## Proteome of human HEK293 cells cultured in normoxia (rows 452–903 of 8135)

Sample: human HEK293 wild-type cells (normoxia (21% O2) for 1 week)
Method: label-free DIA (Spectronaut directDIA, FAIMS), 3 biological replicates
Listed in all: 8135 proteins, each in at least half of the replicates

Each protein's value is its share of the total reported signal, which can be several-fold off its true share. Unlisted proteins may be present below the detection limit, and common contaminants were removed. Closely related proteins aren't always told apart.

NAD-dependent malic enzyme, mitochondrial (ME2): 0.038%; Splicing factor 3B subunit 3 (SF3B3): 0.038%; Lysosome-associated membrane glycoprotein 1 (LAMP1): 0.038%; Acidic leucine-rich nuclear phosphoprotein 32 family member A (ANP32A): 0.038%; Ran GTPase-activating protein 1 (RANGAP1): 0.038%; Moesin (MSN): 0.037%; Cytochrome c oxidase subunit 6B1 (COX6B1): 0.037%; N-acetylglucosamine-6-sulfatase (GNS): 0.037%; Heterogeneous nuclear ribonucleoprotein U-like protein 2 (HNRNPUL2): 0.037%; Calcyclin-binding protein (CACYBP): 0.037%; Treacle protein (TCOF1): 0.037%; Costars family protein ABRACL (ABRACL): 0.036%; Protein transport protein Sec61 subunit beta (SEC61B): 0.036%; Hypoxia up-regulated protein 1 (HYOU1): 0.036%; Serine/arginine-rich splicing factor 6 (SRSF6): 0.036%; Histone deacetylase 1 (HDAC1): 0.036%; Proteasome subunit beta type-2 (PSMB2): 0.036%; General transcription factor II-I (GTF2I): 0.036%; Endoplasmic reticulum resident protein 44 (ERP44): 0.036%; DNA replication licensing factor MCM3 (MCM3): 0.036%.
Ubiquitin carboxyl-terminal hydrolase 7 (USP7): 0.036%; Gamma-glutamyl hydrolase (GGH): 0.036%; Prostaglandin E synthase 3 (PTGES3): 0.035%; ADP-ribosylation factor 4 (ARF4): 0.035%; 14-3-3 protein eta (YWHAH): 0.035%; Exportin-2 (CSE1L): 0.035%; 14-3-3 protein gamma (YWHAG): 0.035%; Eukaryotic translation initiation factor 2 subunit 1 (EIF2S1): 0.035%; Histone H1.0 (H1-0): 0.035%; Inosine-5'-monophosphate dehydrogenase 2 (IMPDH2): 0.035%; ATP-dependent RNA helicase DDX1 (DDX1): 0.035%; Pescadillo homolog (PES1): 0.035%; Nuclear autoantigenic sperm protein (NASP): 0.035%; 28S rRNA (cytosine(4447)-C(5))-methyltransferase (NOP2): 0.035%; Epoxide hydrolase 1 (EPHX1): 0.035%; Dihydrolipoyllysine-residue succinyltransferase component of 2-oxoglutarate dehydrogenase complex, mitochondrial (DLST): 0.035%; Enoyl-CoA delta isomerase 1, mitochondrial (ECI1): 0.035%; Tricarboxylate transport protein, mitochondrial (SLC25A1): 0.034%; Eukaryotic translation initiation factor 3 subunit F (EIF3F): 0.034%; RuvB-like 1 (RUVBL1): 0.034%.
Thioredoxin-related transmembrane protein 1 (TMX1): 0.034%; Aspartate--tRNA ligase, mitochondrial (DARS2): 0.034%; Hypoxanthine-guanine phosphoribosyltransferase (HPRT1): 0.034%; NADP-dependent malic enzyme, mitochondrial (ME3): 0.034%; Dihydrolipoyllysine-residue acetyltransferase component of pyruvate dehydrogenase complex, mitochondrial (DLAT): 0.034%; Band 4.1-like protein 2 (EPB41L2): 0.034%; Heterogeneous nuclear ribonucleoprotein H2 (HNRNPH2): 0.034%; Signal recognition particle 14 kDa protein (SRP14): 0.034%; Very long-chain specific acyl-CoA dehydrogenase, mitochondrial (ACADVL): 0.034%; Apoptotic chromatin condensation inducer in the nucleus (ACIN1): 0.034%; NADH dehydrogenase [ubiquinone] 1 alpha subcomplex subunit 8 (NDUFA8): 0.034%; Hydroxyacyl-coenzyme A dehydrogenase, mitochondrial (HADH): 0.034%; Peptidyl-prolyl cis-trans isomerase FKBP4 (FKBP4): 0.034%; Cytochrome c oxidase subunit 7A2, mitochondrial (COX7A2): 0.034%; Small ubiquitin-related modifier 3 (SUMO3): 0.033%; Reticulocalbin-2 (RCN2): 0.033%; Protein S100-A11 (S100A11): 0.033%; Cytochrome b-c1 complex subunit 1, mitochondrial (UQCRC1): 0.033%; Large ribosomal subunit protein eL21 (RPL21): 0.033%; ATP-dependent RNA helicase DDX18 (DDX18): 0.033%.
Proteasome subunit alpha type-5 (PSMA5): 0.033%; Flotillin-2 (FLOT2): 0.033%; Very-long-chain 3-oxoacyl-CoA reductase (HSD17B12): 0.033%; Guanine nucleotide-binding protein G(I)/G(S)/G(T) subunit beta-1 (GNB1): 0.032%; DNA replication licensing factor MCM2 (MCM2): 0.032%; Prenylcysteine oxidase 1 (PCYOX1): 0.032%; Alpha-aminoadipic semialdehyde dehydrogenase (ALDH7A1): 0.032%; Calmodulin-1 (CALM1/CALM2/CALM3): 0.032%; Thioredoxin domain-containing protein 12 (TXNDC12): 0.032%; U5 small nuclear ribonucleoprotein 40 kDa protein (SNRNP40): 0.032%; Protein-L-isoaspartate(D-aspartate) O-methyltransferase (PCMT1): 0.032%; U6 snRNA-associated Sm-like protein LSm3 (LSM3): 0.032%; Band 4.1-like protein 3 (EPB41L3): 0.032%; Surfeit locus protein 4 (SURF4): 0.032%; Pinin (PNN): 0.032%; ATP-dependent 6-phosphofructokinase, liver type (PFKL): 0.031%; Aldehyde dehydrogenase, mitochondrial (ALDH2): 0.031%; NAD(P) transhydrogenase, mitochondrial (NNT): 0.031%; SUMO-activating enzyme subunit 2 (UBA2): 0.031%; Guanine nucleotide-binding protein G(s) subunit alpha isoforms XLas (GNAS): 0.031%.
Tetraspanin-3 (TSPAN3): 0.031%; Probable ATP-dependent RNA helicase DDX6 (DDX6): 0.031%; Translocon-associated protein subunit alpha (SSR1): 0.031%; Proteasome subunit alpha type-1 (PSMA1): 0.031%; RNA-binding protein 3 (RBM3): 0.031%; Electrogenic aspartate/glutamate antiporter SLC25A13, mitochondrial (SLC25A13): 0.031%; Ras-related protein Rab-6A (RAB6A): 0.031%; Eukaryotic translation initiation factor 3 subunit I (EIF3I): 0.031%; Poly(U)-binding-splicing factor PUF60 (PUF60): 0.031%; Protein ERGIC-53 (LMAN1): 0.031%; WD repeat-containing protein 1 (WDR1): 0.031%; Eukaryotic translation initiation factor 3 subunit G (EIF3G): 0.031%; Bifunctional purine biosynthesis protein ATIC (ATIC): 0.031%; Nucleolar and coiled-body phosphoprotein 1 (NOLC1): 0.031%; Eukaryotic translation initiation factor 3 subunit B (EIF3B): 0.031%; Actin-related protein 3 (ACTR3): 0.03%; Pyruvate dehydrogenase E1 component subunit alpha, somatic form, mitochondrial (PDHA1): 0.03%; NADH dehydrogenase [ubiquinone] 1 alpha subcomplex subunit 9, mitochondrial (NDUFA9): 0.03%; Drebrin (DBN1): 0.03%; RNA-binding protein 39 (RBM39): 0.03%.
Isocitrate dehydrogenase [NADP], mitochondrial (IDH2): 0.03%; Annexin A6 (ANXA6): 0.03%; Trifunctional purine biosynthetic protein adenosine-3 (GART): 0.03%; Guanine nucleotide-binding protein G(i) subunit alpha-2 (GNAI2): 0.03%; Inorganic pyrophosphatase (PPA1): 0.03%; Scaffold attachment factor B1 (SAFB): 0.03%; Splicing factor 3A subunit 3 (SF3A3): 0.03%; Cell division cycle 5-like protein (CDC5L): 0.03%; Thyroid hormone receptor-associated protein 3 (THRAP3): 0.03%; F-actin-capping protein subunit alpha-2 (CAPZA2): 0.03%; Splicing factor 3A subunit 1 (SF3A1): 0.03%; Sodium/potassium-transporting ATPase subunit beta-3 (ATP1B3): 0.03%; Vesicle-trafficking protein SEC22b (SEC22B): 0.03%; Histone deacetylase complex subunit SAP30L (SAP30L): 0.03%; Cytosolic acyl coenzyme A thioester hydrolase (ACOT7): 0.03%; Large ribosomal subunit protein eL32 (RPL32): 0.03%; Septin-7 (SEPTIN7): 0.03%; Bifunctional glutamate/proline--tRNA ligase (EPRS1): 0.03%; Plectin (PLEC): 0.029%; DnaJ homolog subfamily A member 1 (DNAJA1): 0.029%.
Purine nucleoside phosphorylase (PNP): 0.029%; Glutaredoxin-3 (GLRX3): 0.029%; Cytochrome b-c1 complex subunit 6, mitochondrial (UQCRH): 0.029%; Transcription factor BTF3 homolog 4 (BTF3L4): 0.029%; Cytochrome c oxidase subunit NDUFA4 (NDUFA4): 0.029%; Vacuolar protein sorting-associated protein 35 (VPS35): 0.029%; Nucleosome assembly protein 1-like 1 (NAP1L1): 0.029%; Neudesin (NENF): 0.029%; Actin-like protein 6A (ACTL6A): 0.029%; Acidic leucine-rich nuclear phosphoprotein 32 family member B (ANP32B): 0.029%; SUMO-activating enzyme subunit 1 (SAE1): 0.029%; Importin-5 (IPO5): 0.029%; Serine/threonine-protein phosphatase PGAM5, mitochondrial (PGAM5): 0.029%; ATP synthase F(0) complex subunit e, mitochondrial (ATP5ME): 0.028%; Spermidine synthase (SRM): 0.028%; Nuclear pore membrane glycoprotein 210 (NUP210): 0.028%; Hexokinase-1 (HK1): 0.028%; Threonine--tRNA ligase 1, cytoplasmic (TARS1): 0.028%; Bifunctional phosphoribosylaminoimidazole carboxylase/phosphoribosylaminoimidazole succinocarboxamide synthetase (PAICS): 0.028%; mRNA turnover protein 4 homolog (MRTO4): 0.028%.
Serine/threonine-protein phosphatase PP1-beta catalytic subunit (PPP1CB): 0.028%; Ras-related protein Rab-9A (RAB9A): 0.028%; Vesicle-fusing ATPase (NSF): 0.028%; Plastin-2 (LCP1): 0.028%; Peptidyl-prolyl cis-trans isomerase NIMA-interacting 4 (PIN4): 0.028%; F-actin-capping protein subunit beta (CAPZB): 0.028%; U6 snRNA-associated Sm-like protein LSm8 (LSM8): 0.028%; ERO1-like protein alpha (ERO1A): 0.028%; DnaJ homolog subfamily B member 11 (DNAJB11): 0.028%; Probable rRNA-processing protein EBP2 (EBNA1BP2): 0.028%; Mitochondrial inner membrane m-AAA protease component AFG3L2 (AFG3L2): 0.028%; Ras-related protein Ral-A (RALA): 0.028%; Far upstream element-binding protein 3 (FUBP3): 0.028%; Cell death regulator Aven (AVEN): 0.028%; 2',3'-cyclic-nucleotide 3'-phosphodiesterase (CNP): 0.027%; Transcription factor A, mitochondrial (TFAM): 0.027%; Medium-chain specific acyl-CoA dehydrogenase, mitochondrial (ACADM): 0.027%; Signal peptide peptidase (HM13): 0.027%; Cystatin-B (CSTB): 0.027%; 60S ribosome subunit biogenesis protein NIP7 homolog (NIP7): 0.027%.
Serrate RNA effector molecule homolog (SRRT): 0.027%; Arginine--tRNA ligase, cytoplasmic (RARS1): 0.027%; Leukotriene A-4 hydrolase (LTA4H): 0.027%; Eukaryotic translation initiation factor 3 subunit E (EIF3E): 0.027%; Proteasome activator complex subunit 3 (PSME3): 0.027%; Eukaryotic translation elongation factor 1 epsilon-1 (EEF1E1): 0.027%; Beta-hexosaminidase subunit alpha (HEXA): 0.027%; ATPase GET3 (GET3): 0.027%; Cleavage and polyadenylation specificity factor subunit 6 (CPSF6): 0.027%; Proteasome subunit alpha type-3 (PSMA3): 0.027%; Platelet-activating factor acetylhydrolase IB subunit alpha1 (PAFAH1B3): 0.027%; ATP-dependent RNA helicase DDX39A (DDX39A): 0.027%; Chromobox protein homolog 5 (CBX5): 0.027%; Cytochrome b-c1 complex subunit 2, mitochondrial (UQCRC2): 0.027%; Cytosolic non-specific dipeptidase (CNDP2): 0.027%; Mitotic checkpoint protein BUB3 (BUB3): 0.027%; Dolichyl-diphosphooligosaccharide--protein glycosyltransferase subunit STT3A (STT3A): 0.027%; Mitochondrial-processing peptidase subunit alpha (PMPCA): 0.027%; Cold-inducible RNA-binding protein (CIRBP): 0.027%; Coatomer subunit alpha (COPA): 0.027%.
Dolichol-phosphate mannosyltransferase subunit 1 (DPM1): 0.027%; Eukaryotic translation initiation factor 3 subunit D (EIF3D): 0.027%; Ras-related C3 botulinum toxin substrate 1 (RAC1): 0.027%; Eukaryotic translation initiation factor 4 gamma 1 (EIF4G1): 0.027%; Ras-related protein Rab-14 (RAB14): 0.027%; Carbonyl reductase [NADPH] 1 (CBR1): 0.027%; Hydroxymethylglutaryl-CoA synthase, cytoplasmic (HMGCS1): 0.027%; Ras GTPase-activating-like protein IQGAP1 (IQGAP1): 0.027%; Tyrosine-protein kinase BAZ1B (BAZ1B): 0.026%; Coatomer subunit delta (ARCN1): 0.026%; Alpha-centractin (ACTR1A): 0.026%; Transmembrane protein 33 (TMEM33): 0.026%; Protein mago nashi homolog (MAGOH): 0.026%; HLA class I histocompatibility antigen, C alpha chain (HLA-C): 0.026%; Vinculin (VCL): 0.026%; ATPase family AAA domain-containing protein 3A (ATAD3A): 0.026%; Lon protease homolog, mitochondrial (LONP1): 0.026%; Calponin-3 (CNN3): 0.026%; U1 small nuclear ribonucleoprotein C (SNRPC): 0.026%; NHP2-like protein 1 (SNU13): 0.026%.
SERPINE1 mRNA-binding protein 1 (SERBP1): 0.026%; 26S proteasome regulatory subunit 8 (PSMC5): 0.026%; Histone H2A type 2-B (H2AC21): 0.026%; Isocitrate dehydrogenase [NAD] subunit beta, mitochondrial (IDH3B): 0.026%; Proteasome subunit alpha type-4 (PSMA4): 0.026%; Ubiquitin-like protein NEDD8 (NEDD8): 0.026%; GTP-binding protein 4 (GTPBP4): 0.026%; Flap endonuclease 1 (FEN1): 0.026%; Adenylyl cyclase-associated protein 1 (CAP1): 0.026%; Non-selective voltage-gated ion channel VDAC3 (VDAC3): 0.026%; Cytoplasmic dynein 1 heavy chain 1 (DYNC1H1): 0.026%; Eukaryotic translation initiation factor 6 (EIF6): 0.026%; Synaptic vesicle membrane protein VAT-1 homolog (VAT1): 0.026%; Methionine--tRNA ligase, cytoplasmic (MARS1): 0.026%; DNA replication licensing factor MCM7 (MCM7): 0.026%; Alpha-actinin-1 (ACTN1): 0.026%; General vesicular transport factor p115 (USO1): 0.026%; 4-trimethylaminobutyraldehyde dehydrogenase (ALDH9A1): 0.026%; Cathepsin Z (CTSZ): 0.026%; MICOS complex subunit MIC19 (CHCHD3): 0.026%.
Microtubule-associated protein RP/EB family member 1 (MAPRE1): 0.026%; Eukaryotic translation initiation factor 3 subunit A (EIF3A): 0.025%; SRA stem-loop-interacting RNA-binding protein, mitochondrial (SLIRP): 0.025%; Small nuclear ribonucleoprotein G (SNRPG): 0.025%; Tubulin alpha-1C chain (TUBA1C): 0.025%; Oxygen-dependent coproporphyrinogen-III oxidase, mitochondrial (CPOX): 0.025%; 26S proteasome non-ATPase regulatory subunit 11 (PSMD11): 0.025%; NADH-ubiquinone oxidoreductase 75 kDa subunit, mitochondrial (NDUFS1): 0.025%; Transaldolase (TALDO1): 0.025%; Phenylalanine--tRNA ligase beta subunit (FARSB): 0.025%; 26S proteasome regulatory subunit 6A (PSMC3): 0.025%; Proteasome subunit alpha type-6 (PSMA6): 0.025%; Neuroblast differentiation-associated protein AHNAK (AHNAK): 0.025%; AP-1 complex subunit beta-1 (AP1B1): 0.025%; ADP-ribosylation factor-like protein 8B (ARL8B): 0.025%; Cyclin-dependent kinase 1 (CDK1): 0.025%; ADP/ATP translocase 1 (SLC25A4): 0.025%; RNA-splicing ligase RtcB homolog (RTCB): 0.025%; Peptidyl-prolyl cis-trans isomerase FKBP1A (FKBP1A): 0.025%; RNA-binding protein 4B (RBM4B): 0.025%.
Elongation factor 1-alpha 2 (EEF1A2): 0.025%; Protein SON (SON): 0.025%; Isoleucine--tRNA ligase, cytoplasmic (IARS1): 0.025%; Aldo-keto reductase family 1 member B1 (AKR1B1): 0.025%; Glyoxalase domain-containing protein 4 (GLOD4): 0.025%; Large ribosomal subunit protein eL19 (RPL19): 0.024%; Ribosome biogenesis protein BRX1 homolog (BRIX1): 0.024%; Hsp90 co-chaperone Cdc37 (CDC37): 0.024%; GTPase HRas (HRAS): 0.024%; Splicing factor 3B subunit 6 (SF3B6): 0.024%; Nicastrin (NCSTN): 0.024%; Histidine--tRNA ligase, cytoplasmic (HARS1): 0.024%; Eukaryotic translation initiation factor 2 subunit 2 (EIF2S2): 0.024%; Very-long-chain enoyl-CoA reductase (TECR): 0.024%; Eukaryotic translation initiation factor 3 subunit K (EIF3K): 0.024%; Voltage-gated monoatomic cation channel TMEM109 (TMEM109): 0.024%; NADH dehydrogenase [ubiquinone] flavoprotein 1, mitochondrial (NDUFV1): 0.024%; Cell adhesion molecule 1 (CADM1): 0.024%; Probable ATP-dependent RNA helicase DDX27 (DDX27): 0.024%; Actin-related protein 2/3 complex subunit 3 (ARPC3): 0.024%.
UDP-glucose:glycoprotein glucosyltransferase 1 (UGGT1): 0.024%; Mitochondrial adenyl nucleotide antiporter SLC25A24 (SLC25A24): 0.024%; Apoptosis inhibitor 5 (API5): 0.024%; Epiplakin (EPPK1): 0.024%; CD63 antigen (CD63): 0.024%; Protein canopy homolog 2 (CNPY2): 0.024%; Small COPII coat GTPase SAR1A (SAR1A): 0.024%; WD40 repeat-containing protein SMU1 (SMU1): 0.024%; Putative RNA-binding protein Luc7-like 2 (LUC7L2): 0.024%; Mannose-P-dolichol utilization defect 1 protein (MPDU1): 0.023%; NADH dehydrogenase [ubiquinone] iron-sulfur protein 8, mitochondrial (NDUFS8): 0.023%; DNA replication licensing factor MCM4 (MCM4): 0.023%; UV excision repair protein RAD23 homolog B (RAD23B): 0.023%; Acylglycerol kinase, mitochondrial (AGK): 0.023%; Fumarate hydratase, mitochondrial (FH): 0.023%; SUMO-conjugating enzyme UBC9 (UBE2I): 0.023%; Small ribosomal subunit protein mS27 (MRPS27): 0.023%; Eukaryotic translation initiation factor 1A, X-chromosomal (EIF1AX): 0.023%; Erlin-2 (ERLIN2): 0.023%; DNA repair nuclease/redox regulator APEX1 (APEX1): 0.023%.
Nuclear ubiquitous casein and cyclin-dependent kinase substrate 1 (NUCKS1): 0.023%; BUB3-interacting and GLEBS motif-containing protein ZNF207 (ZNF207): 0.023%; Ras GTPase-activating protein-binding protein 1 (G3BP1): 0.023%; Superoxide dismutase [Mn], mitochondrial (SOD2): 0.023%; Eukaryotic translation initiation factor 4B (EIF4B): 0.023%; 26S proteasome regulatory subunit 6B (PSMC4): 0.023%; ATP-dependent 6-phosphofructokinase, platelet type (PFKP): 0.023%; 3-beta-hydroxysteroid-Delta(8),Delta(7)-isomerase (EBP): 0.023%; WD repeat-containing protein 18 (WDR18): 0.023%; Double-stranded RNA-specific adenosine deaminase (ADAR): 0.023%; Kinectin (KTN1): 0.023%; C-1-tetrahydrofolate synthase, cytoplasmic (MTHFD1): 0.023%; H/ACA ribonucleoprotein complex subunit DKC1 (DKC1): 0.023%; Signal peptidase complex subunit 2 (SPCS2): 0.023%; Structural maintenance of chromosomes protein 1A (SMC1A): 0.023%; Ribosomal RNA processing protein 1 homolog B (RRP1B): 0.023%; Glutamine--tRNA ligase (QARS1): 0.023%; S-phase kinase-associated protein 1 (SKP1): 0.023%; RNA-binding protein FXR2 (FXR2): 0.022%; Fatty acid CoA ligase Acsl3 (ACSL3): 0.022%.
Alkyldihydroxyacetonephosphate synthase, peroxisomal (AGPS): 0.022%; Transportin-1 (TNPO1): 0.022%; Nuclear transport factor 2 (NUTF2): 0.022%; DNA topoisomerase 2-beta (TOP2B): 0.022%; Mitochondrial import receptor subunit TOM20 homolog (TOMM20): 0.022%; Hepatoma-derived growth factor (HDGF): 0.022%; Succinate--CoA ligase [ADP-forming] subunit beta, mitochondrial (SUCLA2): 0.022%; Tyrosine-protein kinase Yes (YES1): 0.022%; Proteasome subunit beta type-7 (PSMB7): 0.022%; Nucleolar protein 58 (NOP58): 0.022%; Small nuclear ribonucleoprotein F (SNRPF): 0.022%; Cathepsin B (CTSB): 0.022%; NEDD8-conjugating enzyme Ubc12 (UBE2M): 0.022%; Cellular tumor antigen p53 (TP53): 0.022%; U6 snRNA-associated Sm-like protein LSm4 (LSM4): 0.022%; Transmembrane protein 43 (TMEM43): 0.022%; PDZ and LIM domain protein 1 (PDLIM1): 0.022%; Chromodomain-helicase-DNA-binding protein 4 (CHD4): 0.022%; Malectin (MLEC): 0.022%; DBIRD complex subunit ZNF326 (ZNF326): 0.021%.
Protein prenyltransferase alpha subunit repeat-containing protein 1 (PTAR1): 0.021%; Proteasome subunit alpha type-2 (PSMA2): 0.021%; Pre-mRNA-processing factor 6 (PRPF6): 0.021%; Tropomyosin alpha-1 chain (TPM1): 0.021%; Nucleosome assembly protein 1-like 4 (NAP1L4): 0.021%; Zinc finger RNA-binding protein (ZFR): 0.021%; Small ubiquitin-related modifier 1 (SUMO1): 0.021%; Serine/threonine-protein phosphatase PP1-gamma catalytic subunit (PPP1CC): 0.021%; Isoleucine--tRNA ligase, mitochondrial (IARS2): 0.021%; CDP-diacylglycerol--inositol 3-phosphatidyltransferase (CDIPT): 0.021%; E3 UFM1-protein ligase 1 (UFL1): 0.021%; Phosphatidylinositol-3-phosphatase SAC1 (SACM1L): 0.021%; ADP/ATP translocase 2 (SLC25A5): 0.021%; Coatomer subunit beta' (COPB2): 0.021%; Small ribosomal subunit protein uS14 (RPS29): 0.021%; Histone deacetylase complex subunit SAP18 (SAP18): 0.021%; Mitochondrial proton/calcium exchanger protein (LETM1): 0.021%; 3-hydroxyisobutyryl-CoA hydrolase, mitochondrial (HIBCH): 0.021%; Nuclear pore complex protein Nup155 (NUP155): 0.021%; ATP synthase F(0) complex subunit f, mitochondrial (ATP5MF): 0.021%.
TAR DNA-binding protein 43 (TARDBP): 0.021%; GrpE protein homolog 1, mitochondrial (GRPEL1): 0.021%; Nuclear mitotic apparatus protein 1 (NUMA1): 0.021%; Aldehyde dehydrogenase family 3 member A2 (ALDH3A2): 0.021%; Septin-9 (SEPTIN9): 0.021%; Probable ATP-dependent RNA helicase DDX23 (DDX23): 0.021%; Ribosome-binding protein 1 (RRBP1): 0.021%; Proteasome activator complex subunit 1 (PSME1): 0.021%; LRP chaperone MESD (MESD): 0.021%; Desmoglein-2 (DSG2): 0.021%; GTP:AMP phosphotransferase AK3, mitochondrial (AK3): 0.021%; Mitochondrial dicarboxylate carrier (SLC25A10): 0.021%; 5'-3' exoribonuclease 2 (XRN2): 0.021%; Nucleoprotein TPR (TPR): 0.021%; Talin-1 (TLN1): 0.021%; NADH dehydrogenase [ubiquinone] 1 alpha subcomplex subunit 2 (NDUFA2): 0.021%; 26S proteasome non-ATPase regulatory subunit 3 (PSMD3): 0.021%; Ubiquitin-conjugating enzyme E2 variant 1 (UBE2V1): 0.02%; Hydroxysteroid dehydrogenase-like protein 2 (HSDL2): 0.02%; Pre-mRNA-processing factor 40 homolog A (PRPF40A): 0.02%.
SWI/SNF complex subunit SMARCC2 (SMARCC2): 0.02%; Aminoacyl tRNA synthase complex-interacting multifunctional protein 1 (AIMP1): 0.02%; 28 kDa heat- and acid-stable phosphoprotein (PDAP1): 0.02%; H/ACA ribonucleoprotein complex subunit 1 (GAR1): 0.02%; DnaJ homolog subfamily C member 11 (DNAJC11): 0.02%; Lysine--tRNA ligase (KARS1): 0.02%; Phosphatidylinositol 4-kinase alpha (PI4KA): 0.02%; 26S proteasome non-ATPase regulatory subunit 2 (PSMD2): 0.02%; Exosome RNA helicase MTR4 (MTREX): 0.02%; Histone deacetylase 2 (HDAC2): 0.02%; Asparagine--tRNA ligase, cytoplasmic (NARS1): 0.02%; Actin, alpha cardiac muscle 1 (ACTC1): 0.02%; Ras-related protein Rab-1B (RAB1B): 0.02%; pre-rRNA 2'-O-ribose RNA methyltransferase FTSJ3 (FTSJ3): 0.02%; Mannosyl-oligosaccharide glucosidase (MOGS): 0.02%; Nuclear pore complex protein Nup93 (NUP93): 0.02%; Peroxiredoxin-like 2A (PRXL2A): 0.02%; Proteasome subunit beta type-3 (PSMB3): 0.02%; Cytochrome c (CYCS): 0.02%; Protein disulfide-isomerase TMX3 (TMX3): 0.02%.
Eukaryotic peptide chain release factor GTP-binding subunit ERF3A (GSPT1): 0.02%; Destrin (DSTN): 0.02%; Peptidyl-prolyl cis-trans isomerase A-like 4H (PPIAL4H): 0.02%; Y-box-binding protein 1 (YBX1): 0.02%; Mediator of DNA damage checkpoint protein 1 (MDC1): 0.02%; Small ribosomal subunit protein mS23 (MRPS23): 0.02%; Replication protein A 70 kDa DNA-binding subunit (RPA1): 0.02%; Cytochrome c oxidase assembly factor 6 homolog (COA6): 0.02%; Beta-2-microglobulin (B2M): 0.02%; Adenosine 5'-monophosphoramidase HINT1 (HINT1): 0.019%; Protein NipSnap homolog 2 (NIPSNAP2): 0.019%; Procollagen galactosyltransferase 1 (COLGALT1): 0.019%; Eukaryotic translation initiation factor 3 subunit L (EIF3L): 0.019%; Catenin alpha-1 (CTNNA1): 0.019%; NADH dehydrogenase [ubiquinone] iron-sulfur protein 2, mitochondrial (NDUFS2): 0.019%; Stalled ribosome sensor GCN1 (GCN1): 0.019%; Proteasome subunit beta type-4 (PSMB4): 0.019%; Ribosome biogenesis protein NSA2 homolog (NSA2): 0.019%; Probable ATP-dependent RNA helicase DDX46 (DDX46): 0.019%; LIM domain and actin-binding protein 1 (LIMA1): 0.019%.
Sterol carrier protein 2 (SCP2): 0.019%; E3 ubiquitin-protein ligase UHRF1 (UHRF1): 0.019%; Eukaryotic peptide chain release factor subunit 1 (ETF1): 0.019%; NADPH--cytochrome P450 reductase (POR): 0.019%; 26S proteasome regulatory subunit 4 (PSMC1): 0.019%; DNA replication licensing factor MCM6 (MCM6): 0.019%; Leucine--tRNA ligase, cytoplasmic (LARS1): 0.019%; Peptidyl-prolyl cis-trans isomerase FKBP10 (FKBP10): 0.019%; Mitogen-activated protein kinase 1 (MAPK1): 0.019%; PRA1 family protein 2 (PRAF2): 0.019%; Coatomer subunit beta (COPB1): 0.019%; Dynamin-2 (DNM2): 0.019%; Host cell factor 1 (HCFC1): 0.019%; Mitochondrial antiviral-signaling protein (MAVS): 0.019%; Nucleolar complex protein 3 homolog (NOC3L): 0.019%; Aminopeptidase B (RNPEP): 0.019%; Junction plakoglobin (JUP): 0.019%; ATP synthase F(0) complex subunit k, mitochondrial (ATP5MK): 0.019%; WW domain-binding protein 11 (WBP11): 0.019%; Carboxypeptidase D (CPD): 0.018%.
BOS complex subunit NOMO2 (NOMO2): 0.018%; Oxaloacetate tautomerase FAHD1, mitochondrial (FAHD1): 0.018%; ATP-dependent RNA helicase DDX42 (DDX42): 0.018%; Calpain small subunit 1 (CAPNS1): 0.018%; Mitochondrial carrier homolog 2 (MTCH2): 0.018%; Biliverdin reductase A (BLVRA): 0.018%; Extended synaptotagmin-1 (ESYT1): 0.018%; Junctional adhesion molecule A (F11R): 0.018%; Heat shock protein 105 kDa (HSPH1): 0.018%; ATP-binding cassette sub-family F member 1 (ABCF1): 0.018%; Isocitrate dehydrogenase [NAD] subunit gamma, mitochondrial (IDH3G): 0.018%; Exportin-1 (XPO1): 0.018%; Translationally-controlled tumor protein (TPT1): 0.018%; Tyrosine--tRNA ligase, cytoplasmic (YARS1): 0.018%; Lipid scramblase CLPTM1L (CLPTM1L): 0.018%; AP-2 complex subunit alpha-1 (AP2A1): 0.018%; Polyribonucleotide nucleotidyltransferase 1, mitochondrial (PNPT1): 0.018%; Protein lin-7 homolog C (LIN7C): 0.018%; Serpin B6 (SERPINB6): 0.018%; Structural maintenance of chromosomes protein 3 (SMC3): 0.018%.
WD repeat-containing protein 43 (WDR43): 0.018%; Cleavage stimulation factor subunit 2 (CSTF2): 0.018%; Valine--tRNA ligase (VARS1): 0.018%; 26S proteasome non-ATPase regulatory subunit 8 (PSMD8): 0.018%; Chromatin assembly factor 1 subunit A (CHAF1A): 0.018%; Jupiter microtubule associated homolog 1 (JPT1): 0.018%; Protein SCO1 homolog, mitochondrial (SCO1): 0.018%; E3 SUMO-protein ligase RanBP2 (RANBP2): 0.018%; NADH dehydrogenase [ubiquinone] iron-sulfur protein 7, mitochondrial (NDUFS7): 0.018%; Ribosome biogenesis protein BOP1 (BOP1): 0.018%; Large ribosomal subunit protein mL37 (MRPL37): 0.018%; Desmoplakin (DSP): 0.018%.